**SM with a 19:1 acyl chain**

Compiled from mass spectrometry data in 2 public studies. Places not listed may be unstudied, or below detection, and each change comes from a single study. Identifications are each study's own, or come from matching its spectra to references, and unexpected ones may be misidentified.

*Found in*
* epididymal adipose tissue (Mus musculus) — 1 study
* cerebral cortex (Mus musculus) — 1 study
* liver (Mus musculus) — 1 study
* skeletal muscle (Mus musculus) — 1 study